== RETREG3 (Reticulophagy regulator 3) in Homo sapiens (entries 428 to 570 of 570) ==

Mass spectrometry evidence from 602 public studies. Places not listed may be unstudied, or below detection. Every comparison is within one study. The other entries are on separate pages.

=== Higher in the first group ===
hepatocellular carcinoma vs intrahepatic cholangiocarcinoma on normal liver, in fresh-frozen tumour tissue from patients with liver or bile duct cancers: 2.2-fold (n=6)
10 nM R1881 vs ethanol vehicle, in human LNCaP cells grown in charcoal-stripped serum medium: 1.7-fold (n=3)
compound T (48 h) vs DMSO, in human LNCaP cells: 1.5-fold (n=3)
day 15 of differentiation vs day 0, wild type, in human LUHMES cells differentiated towards neurons in culture: 2.7-fold (n=3)
CL1-5 cell line vs CL1-0 cell line, in membrane proteins from human lung adenocarcinoma cell lines: 2.9-fold (n=3)
STARD7 shRNA knockdown vs control shRNA, in human MCF7 breast cancer cells: 1.9-fold (n=3)
NEDD4 siRNA knockdown vs control siRNA, in human MDA-MB-231 breast cancer cells: 1.4-fold (n=3)
palbociclib (7 days) vs DMSO, in serum-containing medium, in human MDA-MB-231 breast cancer cells: 1.7-fold (n=2)
palbociclib (7 days) vs DMSO, serum-free medium for the last 24 h, in human MDA-MB-231 breast cancer cells: 1.6-fold (n=3)
doxycycline-induced EWSR1-FLI1 knockdown vs untreated, in human MHH-ES-1 Ewing sarcoma cells with doxycycline-inducible EWSR1-FLI1 shRNA: 1.5-fold (n=3)
500 nM brequinar (7 days) vs DMSO, in human PaTu-8902 pancreatic cancer cells: 1.4-fold (n=3)
5 uM brequinar (7 days) vs DMSO, in human PaTu-8902 pancreatic cancer cells: 1.8-fold (n=3)
palbociclib alone (enlarged) vs palbociclib plus Torin1 for 6 days, in human RPE1 cells arrested in G1 with palbociclib: 1.5-fold (n=3)
differentiated vs undifferentiated, wild type, in human SH-SY5Y neuroblastoma cells: 2-fold (n=3)
retinoic acid in 10% FBS for 6 days vs undifferentiated, in human SH-SY5Y neuroblastoma cells: 4.3-fold (n=3)
retinoic acid then retinoic acid plus TPA in 10% FBS for 6 days vs undifferentiated, in human SH-SY5Y neuroblastoma cells: 6.8-fold (n=3)
retinoic acid in 3% FBS for 6 days vs undifferentiated, in human SH-SY5Y neuroblastoma cells: 2.9-fold (n=3)
differentiation for 10 days vs undifferentiated, wild type, in human SH-SY5Y neuroblastoma cells: 2.4-fold (n=3)
MZ1-resistant vs parental, in human SUM159 breast cancer cells: 2.2-fold (n=4)
hypoxia vs normoxia, both at pH 7.4, in human SW1222 colorectal cancer cells: 1.6-fold (n=3)
hypoxia vs normoxia, both at pH 6.4, in human SW1222 colorectal cancer cells: 1.7-fold (n=3)
PMA-differentiated M0 macrophages vs undifferentiated THP-1 monocytes, in PMA-differentiated human THP-1 macrophages vs human THP-1 cells: 1.9-fold (n=3)
2% DMSO vs N2B27 medium without DMSO, in human naive pluripotent stem cells differentiated in 2D culture toward trophectoderm: 2.2-fold
prostratin vs untreated, in human U1 promonocytic cells latently infected with HIV-1: 1.3-fold (n=3)
temozolomide for 6 days vs untreated, in human U251 glioblastoma cells under continuous temozolomide treatment: 1.8-fold (n=5)
32 °C vs 37 °C in CPSF6 knockdown cells, in human U-2 OS osteosarcoma cells: 1.6-fold (n=4)
prostratin vs untreated, in human U937 promonocytic cells: 1.3-fold (n=3)
aging vs control, in human WI-38 fibroblast cells: 1.7-fold

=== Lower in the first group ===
22Rv1 prostate cancer cells vs benign RWPE-1 cells, both in MEM, in human 22Rv1 prostate cancer cells vs human RWPE-1 benign prostate epithelial cells: 1.6-fold (n=3)
PRDX6 knockdown vs control siRNA, in human A549 lung carcinoma cells: 2.3-fold (n=3)
BT-549 triple-negative breast cancer cells vs non-tumorigenic MCF-10A cells, in human BT-549 breast cancer cells vs human MCF-10A breast epithelial cells: 2.8-fold (n=9)
RS-35d (20 µM, 24 h) vs DMSO vehicle, in human BxPC-3 pancreatic ductal adenocarcinoma cells: quantified only in Control (n=3)
3D culture vs 2D culture, in human C3A hepatocellular carcinoma cells: 1.8-fold (n=3)
Toxoplasma gondii infection vs uninfected, in cultured human cells: quantified only in uninfected (n=6)
Torin plus CK2 inhibitor vs Torin alone, in cultured human cells (FamC set): 1.4-fold (n=4)
Torin vs DMSO, in cultured human cells (FamB set): 1.4-fold (n=4)
FLAG-UPF3A overexpression vs wild type, in human HEK293 cells: quantified only in wild type (n=4)
penta ER-phagy receptor knockout vs wild type, in human H9 embryonic stem cell-derived induced neurons at day 20 of differentiation: 17-fold (n=4)
iPSC 201B7 vs parental dermal fibroblasts, in human induced pluripotent stem cells 201B7 vs human dermal fibroblasts HDF1388 in culture: 2.7-fold (n=3)
chronic BRAF-inhibitor resistant vs parental, both DMSO-treated, in human K029A melanoma cells: 1.4-fold (n=3)
imatinib-resistant ImR vs parental K562, both drug-free, in human K562 chronic myeloid leukemia cells and their imatinib-resistant derivative ImR: 2-fold (n=4)
LNCaP prostate cancer cells vs benign RWPE-1 cells, both in MEM, in human LNCaP prostate cancer cells vs human RWPE-1 benign prostate epithelial cells: 1.9-fold (n=3)
100 nM crenolanib vs DMSO control, in human MOLM-14 acute myeloid leukemia cells: 1.3-fold (n=3)
EZH2 inhibitor vs DMSO, in human OCI-Ly7 diffuse large B cell lymphoma cells: 1.6-fold (n=4)

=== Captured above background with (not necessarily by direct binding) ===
HA-SARS-CoV-2 NSP6 pull-down vs control pull-down, in anti-HA pull-downs from human A549 cells expressing HA-tagged viral proteins: quantified only in SARS2 NSP6 (n=4)
x-alk-IAA probe with UV vs DMSO vehicle, in neutravidin pull-downs of clicked probe-labeled proteins from human epithelial cancer cells: quantified only in x-alk-IAA UV (n=4)
x-alk-IAA probe with UV vs without UV, in neutravidin pull-downs of clicked probe-labeled proteins from human epithelial cancer cells: quantified only in x-alk-IAA UV (n=4)
SLC6A8 wild-type pull-down vs GFP alone, in Strep-Tactin pull-downs from human HEK293 Jump-In cells expressing Strep-HA tagged bait: quantified only in SLC6A8 WT (n=2)
SLC4A4 pull-down vs GFP alone, in StrepTactin pull-downs from doxycycline-induced human HEK 293 cells overexpressing a Strep-HA-tagged bait: quantified only in SLC4A4 (n=2)
FAM134C homodimer pull-down vs Venus fragments alone, in anti-GFP pull-downs from human HEK293T cells transiently expressing split-Venus fragments: 2000-fold (n=3)
Af1521 beads vs empty beads, with wild-type PARP14 expressed, in Af1521 macrodomain pull-downs from human HEK293T cells expressing YFP-PARP14 vs empty control-bead pull-downs from human HEK293T cells expressing YFP-PARP14: quantified only in WT Af1521 (n=5, technical repeats)
Flag-UBL3 pull-down vs Flag empty vector, in anti-FLAG pull-downs from human MDA-MB-231 cells: quantified only in Flag-UBL3 (n=3)
Flag-UBL3 pull-down vs Flag-UBL3 C113/114A mutant pull-down, in anti-FLAG pull-downs from human MDA-MB-231 cells: quantified only in Flag-UBL3 (n=3)
APEX2-LC3B pull-down vs APEX2 alone, in streptavidin pull-downs from VPS37A knockout human U-2 OS cells expressing FLAG-APEX2, starved for 90 min: quantified only in APEX2-LC3B (n=3)

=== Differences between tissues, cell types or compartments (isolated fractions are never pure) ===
density fraction 4 (endo-lysosomal-enriched EVs) vs fraction 1 (plasma membrane-enriched EVs), in extracellular vesicles isolated by density gradient from postmortem brain tissue of individuals with Alzheimer's disease: 2.5-fold higher (n=8)
density fraction 8 vs fraction 1, in extracellular vesicles isolated by density gradient from postmortem brain tissue of individuals with Alzheimer's disease: 3.4-fold higher (n=5)
membrane/organelle fraction vs cytosol, resting cells, in Homo sapiens CD4+ T cells: 5.1-fold higher (n=3)
isolated cerebral vessels vs bulk cortical tissue, in cortical brain tissue of healthy adult humans: 2.6-fold higher (n=4)
cultured fibroblasts vs cultured keratinocytes, in Homo sapiens: 2.2-fold lower (n=5)
nuclear vs cytoplasmic fraction, mock-infected, in Homo sapiens foreskin fibroblasts: 4.5-fold lower (n=3)
nuclear fraction vs cytoplasmic fraction, in Homo sapiens HEK293F cells: quantified only in cytoplasm input (n=4)
hepatic stellate cells vs hepatocytes, in Homo sapiens: 3.1-fold lower (n=3)
HepG2 cells vs PH5CH hepatocytes, in Homo sapiens: 2-fold higher (n=3)
HUVECs vs iPSCs, in Homo sapiens: 1.6-fold higher (n=3)
neurites vs somata, wild-type ZNF804A, in Homo sapiens iPSC-derived cortical neurons: 1.8-fold higher (n=5)
liver sinusoidal endothelial cells vs hepatocytes, in Homo sapiens: 4.6-fold lower (n=3)
MoVes vs small EVs, in extracellular vesicles from human MDA-MB-231 breast cancer cells: 2.7-fold higher (n=3)
nucleus vs whole cell input, in human neural stem cells: 2.1-fold lower (n=4)
nucleus vs cytosol, in human neural stem cells: 2-fold lower (n=4)

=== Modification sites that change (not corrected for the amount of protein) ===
S258 phosphorylation (Q86VR2): CRP-XL (10 µg/ml, 5 min) vs resting, in washed blood platelets from healthy adult volunteers: 1.8-fold lower (n=5)
S258 phosphorylation (Q86VR2): DYRK1A(WT)-SFB overexpression vs parental, in human RPE-1 retinal pigment epithelial cells: 1.3-fold higher (n=4)
S258 phosphorylation (Q86VR2): kinase-dead DYRK1A(K188R)-SFB vs wild-type DYRK1A-SFB overexpression, in human RPE-1 retinal pigment epithelial cells: 1.7-fold lower (n=4)
S258 and/or S260 phosphorylation (Q86VR2): FGF4 (1 h) vs untreated, in human MCF-7 breast cancer cells: 1.9-fold lower (n=3)
S258 and/or S260 phosphorylation (Q86VR2): okadaic acid vs untreated, in human retinal pigment epithelial cells: 1.4-fold lower (n=3)
S258 and/or S260 phosphorylation (Q86VR2): differentiated adipocytes (solvent) vs preadipocytes, in differentiated human SGBS adipocytes at day 12 vs human SGBS preadipocytes: 3.7-fold higher (n=4)
S258 and/or S260 phosphorylation (Q86VR2): LB-100 (4 µM, 12 h) vs untreated, in human SW-480 colorectal adenocarcinoma cells: 1.6-fold lower (n=4)
S26 phosphorylation (Q86VR2): cisplatin for 24 h vs untreated, V5-CT45 cells, in human OVCAR5 ovarian cancer cells: quantified only in CT45 untreated (n=4)
S26 phosphorylation (Q86VR2): vvDD-IL2 vaccinia virus infection vs mock, in human PANC-1 pancreatic carcinoma cells: 1.5-fold higher (n=4)
S26 phosphorylation (Q86VR2): USP7 inhibitor (2 h) vs untreated, in human retinal pigment epithelial cells: 1.7-fold higher (n=3)
S26 phosphorylation (Q86VR2): USP7 inhibitor (4 h) vs untreated, in human retinal pigment epithelial cells: 1.8-fold higher (n=2)
S26 phosphorylation (Q86VR2): okadaic acid vs untreated, in human retinal pigment epithelial cells: 2.3-fold higher (n=3)
S26 phosphorylation (Q86VR2): 2 µM rosiglitazone vs solvent control, in differentiated human SGBS adipocytes at day 12: 3.7-fold lower (n=4)
S26 phosphorylation (Q86VR2): differentiated adipocytes (solvent) vs preadipocytes, in differentiated human SGBS adipocytes at day 12 vs human SGBS preadipocytes: 1.7-fold higher (n=4)
S26 phosphorylation (Q86VR2): LB-100 (4 µM, 12 h) vs untreated, in human SW-480 colorectal adenocarcinoma cells: 2.8-fold higher (n=4)
S26 phosphorylation (Q86VR2): lipid-tethered Siglec-9 glycopolypeptide vs vehicle, both with LPS for 5 min, in CMAS knockout THP-1 macrophages stimulated with LPS: 1.7-fold higher (n=3)
S260 phosphorylation (Q86VR2): DYRK1A(WT)-SFB overexpression vs parental, in human RPE-1 retinal pigment epithelial cells: 1.3-fold higher (n=4)
S260 phosphorylation (Q86VR2): kinase-dead DYRK1A(K188R)-SFB vs wild-type DYRK1A-SFB overexpression, in human RPE-1 retinal pigment epithelial cells: 1.8-fold lower (n=4)
S260 phosphorylation (Q86VR2): MRTX1257 (72 h) vs DMSO, in human SW837 colorectal cancer cells: 1.3-fold higher (n=4)
S28 phosphorylation (Q86VR2): USP7 inhibitor (2 h) vs untreated, in human retinal pigment epithelial cells: 2.2-fold higher (n=3)
S28 phosphorylation (Q86VR2): USP7 inhibitor (4 h) vs untreated, in human retinal pigment epithelial cells: 2.2-fold higher (n=2)
S28 phosphorylation (Q86VR2): okadaic acid vs untreated, in human retinal pigment epithelial cells: 2.6-fold higher (n=3)
S313 phosphorylation (Q86VR2): USP7 inhibitor (2 h) vs untreated, in human retinal pigment epithelial cells: 1.6-fold lower (n=3)
S313 phosphorylation (Q86VR2): USP7 inhibitor (4 h) vs untreated, in human retinal pigment epithelial cells: 1.8-fold lower (n=2)
S313 phosphorylation (Q86VR2): okadaic acid vs untreated, in human retinal pigment epithelial cells: 1.8-fold lower (n=3)
S313 phosphorylation (Q86VR2): LB-100 (4 µM, 12 h) vs untreated, in human SW-480 colorectal adenocarcinoma cells: 1.8-fold lower (n=4)
S320 phosphorylation (Q86VR2): CT45 siRNA vs control siRNA, carboplatin, in human 59M ovarian cancer cells: 1.7-fold lower (n=4)
S320 phosphorylation (Q86VR2): MRTX1257 (72 h) vs DMSO, in human NCI-H358 lung cancer cells: 1.4-fold lower (n=4)
S320 phosphorylation (Q86VR2): tamoxifen-resistant (TAMR) vs parental, both serum-starved and unstimulated, in human MCF7 breast cancer cells: 3.5-fold higher (n=3)
S320 phosphorylation (Q86VR2): MRTX1257 (24 h) vs DMSO, in human MIA PaCa-2 pancreatic cancer cells: 1.4-fold higher (n=4)
S320 phosphorylation (Q86VR2): lapatinib (24 h) vs DMSO, in human OE19 oesophageal adenocarcinoma cells: 1.8-fold higher (n=3)
S320 phosphorylation (Q86VR2): cisplatin for 24 h vs untreated, V5-CT45 cells, in human OVCAR5 ovarian cancer cells: 2-fold higher (n=4)
S320 phosphorylation (Q86VR2): USP7 inhibitor (2 h) vs untreated, in human retinal pigment epithelial cells: 1.6-fold lower (n=3)
S320 phosphorylation (Q86VR2): USP7 inhibitor (4 h) vs untreated, in human retinal pigment epithelial cells: 1.6-fold lower (n=2)
S320 phosphorylation (Q86VR2): okadaic acid vs untreated, in human retinal pigment epithelial cells: 1.7-fold lower (n=3)
S320 phosphorylation (Q86VR2): 2 µM rosiglitazone vs solvent control, in differentiated human SGBS adipocytes at day 12: 2.1-fold higher (n=4)
S320 phosphorylation (Q86VR2): differentiated adipocytes (solvent) vs preadipocytes, in differentiated human SGBS adipocytes at day 12 vs human SGBS preadipocytes: 4.2-fold higher (n=4)
S320 phosphorylation (Q86VR2): SCF (8 min) vs untreated, in human skin-derived mast cells cultured from skin: 2.6-fold higher (n=3)
S320 phosphorylation (Q86VR2): LB-100 (4 µM, 12 h) vs untreated, in human SW-480 colorectal adenocarcinoma cells: 2-fold lower (n=4)
S320 phosphorylation (Q86VR2): 10 µM L41 (72 h) vs untreated, in human U251 glioblastoma cells: 2.2-fold higher (n=4)
S320 phosphorylation (Q86VR2): 10 µM ALGERNON (72 h) vs untreated, in human U251 glioblastoma cells: 1.6-fold higher (n=4)
S325 phosphorylation (Q86VR2): 2 µM rosiglitazone vs solvent control, in differentiated human SGBS adipocytes at day 12: 2.3-fold higher (n=4)
S325 phosphorylation (Q86VR2): differentiated adipocytes (solvent) vs preadipocytes, in differentiated human SGBS adipocytes at day 12 vs human SGBS preadipocytes: 2.8-fold higher (n=4)
S360 phosphorylation (Q86VR2): cisplatin for 24 h vs untreated, V5 control cells, in human OVCAR5 ovarian cancer cells: 2.9-fold higher (n=4)
S360 phosphorylation (Q86VR2): cisplatin for 24 h vs untreated, V5-CT45 cells, in human OVCAR5 ovarian cancer cells: 4.4-fold higher (n=4)
S435 phosphorylation (Q86VR2): 500 nM HSND80 (24 h) vs DMSO, in human MDA-MB-231 breast cancer cells: 2-fold higher (n=4)
S435 and/or S436 phosphorylation (Q86VR2): cisplatin for 24 h vs untreated, V5-CT45 cells, in human OVCAR5 ovarian cancer cells: 3.1-fold higher (n=4)
S436 phosphorylation (Q86VR2): USP7 inhibitor (2 h) vs untreated, in human retinal pigment epithelial cells: 1.4-fold lower (n=3)
S436 phosphorylation (Q86VR2): USP7 inhibitor (4 h) vs untreated, in human retinal pigment epithelial cells: 1.5-fold lower (n=2)
S436 phosphorylation (Q86VR2): okadaic acid vs untreated, in human retinal pigment epithelial cells: 1.8-fold lower (n=3)
S436 phosphorylation (Q86VR2): 2 µM rosiglitazone vs solvent control, in differentiated human SGBS adipocytes at day 12: 2.4-fold higher (n=4)
T10 phosphorylation (Q86VR2): 10% serum (10 min) vs untreated, in human BT-474 cells: 2.1-fold higher (n=4)
T10 phosphorylation (Q86VR2): 10% serum (10 min) vs untreated, in human cardiac myocytes (HCM) in culture: 3.6-fold higher (n=4)
T10 phosphorylation (Q86VR2): 10% serum (10 min) vs untreated, in human DLD-1 cells: 5-fold higher (n=4)
T10 phosphorylation (Q86VR2): 10% serum (10 min) vs untreated, in human HaCaT cells: 3.1-fold higher (n=4)
T10 phosphorylation (Q86VR2): 10% serum (10 min) vs untreated, in human HepG2 cells: 2.9-fold higher (n=4)
T10 phosphorylation (Q86VR2): 10% serum (10 min) vs untreated, in human MIA PaCa-2 cells: 1.9-fold higher (n=4)
T10 phosphorylation (Q86VR2): 10% serum (10 min) vs untreated, in human ML-1 cells: 4.7-fold higher (n=4)
T10 phosphorylation (Q86VR2): vvDD-IL2 vaccinia virus infection vs mock, in human PANC-1 pancreatic carcinoma cells: 1.4-fold higher (n=4)
T10 phosphorylation (Q86VR2): SCF (8 min) vs untreated, in human skin-derived mast cells cultured from skin: quantified only in SCF 8 min (n=3)
T307 phosphorylation (Q86VR2): CT45 siRNA vs control siRNA, carboplatin, in human 59M ovarian cancer cells: 12-fold lower (n=4)
T307 phosphorylation (Q86VR2): cisplatin for 24 h vs untreated, V5 control cells, in human OVCAR5 ovarian cancer cells: quantified only in V5 cisplatin 24h (n=4)
T307 phosphorylation (Q86VR2): copanlisib plus subasumstat (24 h) vs vehicle control (24 h), in human pancreatic ductal adenocarcinoma cells: 1.7-fold higher (n=3)
T307 phosphorylation (Q86VR2): 10 µM ALGERNON (72 h) vs untreated, in human U251 glioblastoma cells: 2.8-fold lower (n=4)
T307 phosphorylation (Q86VR2): hypertonic shock for 5 min vs untreated control, in human WTC11 induced pluripotent stem cells in pluripotency medium: 3.4-fold lower (n=4)
T307 and/or S313 phosphorylation (Q86VR2): 2 µM rosiglitazone vs solvent control, in differentiated human SGBS adipocytes at day 12: 1.7-fold higher (n=4)
T307 and/or S313 phosphorylation (Q86VR2): differentiated adipocytes (solvent) vs preadipocytes, in differentiated human SGBS adipocytes at day 12 vs human SGBS preadipocytes: 5.7-fold higher (n=4)
T310 phosphorylation (Q86VR2): copanlisib plus subasumstat (24 h) vs vehicle control (24 h), in human pancreatic ductal adenocarcinoma cells: 1.5-fold higher (n=3)
T310 phosphorylation (Q86VR2): DYRK1B-SFB overexpression (doxycycline, 36 h) vs DYRK1B control line, in human RPE1 epithelial cells: 1.6-fold higher (n=2)
T310 phosphorylation (Q86VR2): 10 µM L41 (72 h) vs untreated, in human U251 glioblastoma cells: 3.6-fold lower (n=4)
T310 phosphorylation (Q86VR2): 10 µM ALGERNON (72 h) vs untreated, in human U251 glioblastoma cells: 2.8-fold lower (n=4)
T440 phosphorylation (Q86VR2): 2 µM rosiglitazone vs solvent control, in differentiated human SGBS adipocytes at day 12: 2.1-fold higher (n=4)
T440 phosphorylation (Q86VR2): MRTX1257 (72 h) vs DMSO, in human SW837 colorectal cancer cells: 1.4-fold higher (n=4)
T440 phosphorylation (Q86VR2): 10 µM ALGERNON (72 h) vs untreated, in human U251 glioblastoma cells: 2-fold lower (n=4)